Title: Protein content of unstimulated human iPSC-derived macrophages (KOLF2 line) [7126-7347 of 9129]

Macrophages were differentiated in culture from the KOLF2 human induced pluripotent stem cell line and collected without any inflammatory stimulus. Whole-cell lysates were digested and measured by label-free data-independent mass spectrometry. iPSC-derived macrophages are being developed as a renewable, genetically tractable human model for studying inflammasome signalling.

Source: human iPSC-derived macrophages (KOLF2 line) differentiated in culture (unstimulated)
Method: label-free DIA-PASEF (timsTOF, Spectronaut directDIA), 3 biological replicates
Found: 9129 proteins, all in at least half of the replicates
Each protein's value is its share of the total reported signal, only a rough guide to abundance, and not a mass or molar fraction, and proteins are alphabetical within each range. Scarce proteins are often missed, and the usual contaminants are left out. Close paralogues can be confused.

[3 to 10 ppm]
ABCA13, ATP-binding cassette sub-family A member 13
ACAD11, Acyl-CoA dehydrogenase family member 11
ACOD1, Cis-aconitate decarboxylase
ADCY3, Adenylate cyclase type 3
AHR, Aryl hydrocarbon receptor
APBB2, Amyloid beta precursor protein binding family B member 2
ARHGEF16, Rho guanine nucleotide exchange factor 16
ARHGEF4, Rho guanine nucleotide exchange factor 4
ARL10, ADP-ribosylation factor-like protein 10
ASB6, Ankyrin repeat and SOCS box protein 6
ATAD2, ATPase family AAA domain-containing protein 2
ATAD5, ATPase family AAA domain-containing protein 5
ATG16L2, Protein Atg16l2
ATG2B, Autophagy-related protein 2 homolog B
ATG4A, Cysteine protease ATG4A
ATP11B, Phospholipid-transporting ATPase IF
ATPSCKMT, ATP synthase subunit C lysine N-methyltransferase
B3GALT6, Beta-1,3-galactosyltransferase 6
BAP1, Ubiquitin carboxyl-terminal hydrolase BAP1
BIN3, Bridging integrator 3
C19orf12, Protein C19orf12
C5orf22, UPF0489 protein C5orf22
CALHM6, Calcium homeostasis modulator protein 6
CARD6, Caspase recruitment domain-containing protein 6
CARNMT1, Carnosine N-methyltransferase
CBLL1, E3 ubiquitin-protein ligase Hakai
CCN1, CCN family member 1
CDC42BPA, Serine/threonine-protein kinase MRCK alpha
CDC42EP1, Cdc42 effector protein 1
CDKN2A, Cyclin-dependent kinase inhibitor 2A
CENPX, Centromere protein X
CEP192, Centrosomal protein of 192 kDa
CERS1, Ceramide synthase 1
CHD1, Chromodomain-helicase-DNA-binding protein 1
CHD7, Chromodomain-helicase-DNA-binding protein 7
CHST14, Carbohydrate sulfotransferase 14
CHST2, Carbohydrate sulfotransferase 2
CLC, Galectin-10
CLEC11A, C-type lectin domain family 11 member A
CLNS1A, Methylosome subunit pICln
COL7A1, Collagen alpha-1(VII) chain
COQ10B, Coenzyme Q-binding protein COQ10 homolog B, mitochondrial
CXCL5, C-X-C motif chemokine 5
CYP4F8, Cytochrome P450 4F8
DAGLA, Diacylglycerol lipase-alpha
DCBLD1, Discoidin, CUB and LCCL domain-containing protein 1
DDHD2, Triacylglycerol hydrolase DDHD2
DDR2, Discoidin domain-containing receptor 2
DFFB, DNA fragmentation factor subunit beta
DGKK, Diacylglycerol kinase kappa
DHRS13, Dehydrogenase/reductase SDR family member 13
DLG5, Disks large homolog 5
DLGAP5, Disks large-associated protein 5
DNAJC25, DnaJ homolog subfamily C member 25
DNAL1, Dynein axonemal light chain 1
DPP8, Dipeptidyl peptidase 8
EEF1AKMT1, EEF1A lysine methyltransferase 1
EHBP1, EH domain-binding protein 1
EIF2AK3, Eukaryotic translation initiation factor 2-alpha kinase 3
FAM107B, Protein FAM107B
FAM210B, Protein FAM210B, mitochondrial
FAM98C, Protein FAM98C
FASTKD3, FAST kinase domain-containing protein 3, mitochondrial
FBXL15, F-box/LRR-repeat protein 15
FBXL19, F-box/LRR-repeat protein 19
FBXO45, F-box/SPRY domain-containing protein 1
FEM1B, Protein fem-1 homolog B
FGD1, FYVE, RhoGEF and PH domain-containing protein 1
FHIP1B, FHF complex subunit HOOK-interacting protein 1B
FKRP, Ribitol 5-phosphate transferase FKRP
FLT1, Vascular endothelial growth factor receptor 1
GARRE1, Granule associated Rac and RHOG effector protein 1
GBP4, Guanylate-binding protein 4
GBP5, Guanylate-binding protein 5
GEMIN6, Gem-associated protein 6
GGPS1, Geranylgeranyl pyrophosphate synthase
GIMAP2, GTPase IMAP family member 2
GLB1L, Beta-galactosidase-1-like protein
GON4L, GON-4-like protein
GPC4, Glypican-4
GSAP, Gamma-secretase-activating protein
HBP1, HMG box-containing protein 1
HEXD, Hexosaminidase D
HOMER1, Homer protein homolog 1
IFT122, Intraflagellar transport protein 122 homolog
IKZF1, DNA-binding protein Ikaros
IL33, Interleukin-33
IRAK3, Interleukin-1 receptor-associated kinase 3
ITGB8, Integrin beta-8
KANSL2, KAT8 regulatory NSL complex subunit 2
KCTD16, BTB/POZ domain-containing protein KCTD16
KDM2B, Lysine-specific demethylase 2B
KDM5B, Lysine-specific demethylase 5B
KIF4A, Chromosome-associated kinesin KIF4A
KLHDC8B, Kelch domain-containing protein 8B
KMT2A, Histone-lysine N-methyltransferase 2A
KPTN, KICSTOR complex protein kaptin
LRIF1, Ligand-dependent nuclear receptor-interacting factor 1
MAFF, Transcription factor MafF
MAP1LC3A, Microtubule-associated protein 1 light chain 3 alpha
MAP7D3, MAP7 domain-containing protein 3
MAPK7, Mitogen-activated protein kinase 7
MAST1, Microtubule-associated serine/threonine-protein kinase 1
MEF2C, Myocyte-specific enhancer factor 2C
METTL21A, Protein N-lysine methyltransferase METTL21A
METTL2B, tRNA N(3)-cytidine methyltransferase METTL2B
MFHAS1, Malignant fibrous histiocytoma-amplified sequence 1
MIB1, E3 ubiquitin-protein ligase MIB1
MINDY2, Ubiquitin carboxyl-terminal hydrolase MINDY-2
MITD1, MIT domain-containing protein 1
MLF2, Myeloid leukemia factor 2
MLXIP, MLX-interacting protein
MREG, Melanoregulin
MTCL2, Microtubule cross-linking factor 2
MTERF3, Transcription termination factor 3, mitochondrial
MTF1, Metal regulatory transcription factor 1
MTRF1L, Peptide chain release factor 1-like, mitochondrial
MVB12B, Multivesicular body subunit 12B
NCAPH2, Condensin-2 complex subunit H2
NCOA2, Nuclear receptor coactivator 2
NFAT5, Nuclear factor of activated T-cells 5
NFATC2IP, NFATC2-interacting protein
NRBP2, Nuclear receptor-binding protein 2
NSMCE3, Non-structural maintenance of chromosomes element 3 homolog
NTAQ1, Protein N-terminal glutamine amidohydrolase
OGFOD2, 2-oxoglutarate and iron-dependent oxygenase domain-containing protein 2
OSBPL6, Oxysterol-binding protein-related protein 6
OSMR, Oncostatin-M-specific receptor subunit beta
P2RX7, P2X purinoceptor 7
PCDHGB7, Protocadherin gamma-B7
PCGF3, Polycomb group RING finger protein 3
PDGFRA, Platelet-derived growth factor receptor alpha
PELI2, E3 ubiquitin-protein ligase pellino homolog 2
PEX26, Peroxisome assembly protein 26
PHF14, PHD finger protein 14
PHKA2, Phosphorylase b kinase regulatory subunit alpha, liver isoform
PHLDA2, Pleckstrin homology-like domain family A member 2
PNPLA2, Patatin-like phospholipase domain-containing protein 2
POLR1H, DNA-directed RNA polymerase I subunit RPA12
PPP1R11, E3 ubiquitin-protein ligase PPP1R11
PRCC, Proline-rich protein PRCC
PRKD3, Serine/threonine-protein kinase D3
PSD4, PH and SEC7 domain-containing protein 4
PTCD1, Pentatricopeptide repeat-containing protein 1, mitochondrial
R3HCC1L, Coiled-coil domain-containing protein R3HCC1L
RABL2A/RABL2B, Rab-like protein 2A
RAD54L2, Helicase ARIP4
RANGRF, Ran guanine nucleotide release factor
RASGRP4, RAS guanyl-releasing protein 4
RASSF8, Ras association domain-containing protein 8
RBP7, Retinoid-binding protein 7
RCBTB2, RCC1 and BTB domain-containing protein 2
RNASE1, Ribonuclease pancreatic
RND3, Rho-related GTP-binding protein RhoE
RNF113A, E3 ubiquitin-protein ligase RNF113A
RNF214, RING finger protein 214
RPP14, Ribonuclease P protein subunit p14
RPS6KB2, Ribosomal protein S6 kinase beta-2
RSRC1, Serine/Arginine-related protein 53
RTF1, RNA polymerase-associated protein RTF1 homolog
SCAP, Sterol regulatory element-binding protein cleavage-activating protein
SDHAF4, Succinate dehydrogenase assembly factor 4, mitochondrial
SELENOM, Selenoprotein M
SEPTIN3, Neuronal-specific septin-3
SERINC5, Serine incorporator 5
SH3RF3, E3 ubiquitin-protein ligase SH3RF3
SHB, SH2 domain-containing adapter protein B
SIPA1L3, Signal-induced proliferation-associated 1-like protein 3
SKP2, S-phase kinase-associated protein 2
SLC25A26, Mitochondrial S-adenosylmethionine carrier protein
SLC25A35, Solute carrier family 25 member 35
SLC27A2, Long-chain fatty acid transport protein 2
SLC30A6, Zinc transporter 6
SLC35B4, Nucleotide sugar transporter SLC35B4
SMAD1, Mothers against decapentaplegic homolog 1
SMDT1, Essential MCU regulator, mitochondrial
SMG5, Nonsense-mediated mRNA decay factor SMG5
SMIM8, Small integral membrane protein 8
SNAP47, Synaptosomal-associated protein 47
SNX33, Sorting nexin-33
SPAG7, Sperm-associated antigen 7
SPATS2, Spermatogenesis-associated serine-rich protein 2
SPDL1, Protein Spindly
SRGAP3, SLIT-ROBO Rho GTPase-activating protein 3
STAMBPL1, AMSH-like protease
STARD7, StAR-related lipid transfer protein 7, mitochondrial
STK17B, Serine/threonine-protein kinase 17B
STXBP5, Syntaxin-binding protein 5
TAFAZZIN, Tafazzin
TAOK2, Serine/threonine-protein kinase TAO2
TBC1D1, TBC1 domain family member 1
TGFB3, Transforming growth factor beta-3 proprotein
TMCO3, Transmembrane and coiled-coil domain-containing protein 3
TMEM106A, Transmembrane protein 106A
TMEM120B, Transmembrane protein 120B
TMEM131L, Transmembrane protein 131-like
TMEM51, Transmembrane protein 51
TMEM9, Proton-transporting V-type ATPase complex assembly regulator TMEM9
TNFRSF10B, Tumor necrosis factor receptor superfamily member 10B
TNIP2, TNFAIP3-interacting protein 2
TSPYL5, Testis-specific Y-encoded-like protein 5
TTK, Dual specificity protein kinase TTK
UNC119B, Protein unc-119 homolog B
UNG, Uracil-DNA glycosylase
UTP23, rRNA-processing protein UTP23 homolog
WDR45, WD repeat domain phosphoinositide-interacting protein 4
WDR47, WD repeat-containing protein 47
WDR59, GATOR2 complex protein WDR59
WDR73, Integrator complex assembly factor WDR73
WDR83, WD repeat domain-containing protein 83
WIZ, Protein Wiz
WWOX, WW domain-containing oxidoreductase
XPNPEP2, Xaa-Pro aminopeptidase 2
YJU2B, Probable splicing factor YJU2B
ZBTB43, Zinc finger and BTB domain-containing protein 43
ZC3H12A, Endoribonuclease ZC3H12A
ZC3H12D, Probable ribonuclease ZC3H12D
ZC3H6, Zinc finger CCCH domain-containing protein 6
ZMYM2, Zinc finger MYM-type protein 2
ZNF106, Zinc finger protein 106
ZNF384, Zinc finger protein 384
ZNF451, E3 SUMO-protein ligase ZNF451